SCAMP2 (Secretory carrier-associated membrane protein) in Gallus gallus [F1NV32]

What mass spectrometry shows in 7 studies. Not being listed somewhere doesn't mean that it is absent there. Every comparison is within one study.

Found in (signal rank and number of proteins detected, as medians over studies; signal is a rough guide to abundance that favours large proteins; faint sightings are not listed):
- brain | no. 1300 of 6300 (1 study)
- chondrogenic micromass culture | no. 1300 of 5900 (1 study)
- midbrain | no. 1700 of 5800 (1 study)
- DT40 cells | no. 2200 of 5100 (2 studies, 1600 to 2800)
- liver | no. 3000 of 5300 (1 study)
- bursa of Fabricius (Gallus gallus with Reticuloendotheliosis virus) | no. 3200 of 5600 (1 study)